Schizosaccharomyces pombe Large ribosomal subunit protein uL1B (rpl101)

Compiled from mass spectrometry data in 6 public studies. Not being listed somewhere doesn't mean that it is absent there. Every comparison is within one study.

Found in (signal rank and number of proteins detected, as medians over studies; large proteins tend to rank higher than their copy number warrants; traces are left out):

cultured cells — #190 of 1800 (4 studies, 99 to 300)

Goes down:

phosphate-free medium for 4 h vs before starvation [Schizosaccharomyces pombe whole-cell lysates]: 1.6×
phosphate-free medium for 8 h vs before starvation [Schizosaccharomyces pombe whole-cell lysates]: 2.9×
phosphate-free medium for 12 h vs before starvation [Schizosaccharomyces pombe whole-cell lysates]: 3.8×
phosphate-free medium for 24 h vs before starvation [Schizosaccharomyces pombe whole-cell lysates]: 5.3×

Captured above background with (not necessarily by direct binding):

Hap2-GFP pull-down vs untagged control [anti-GFP pull-downs from fission yeast cells]: 2.9× (n=3)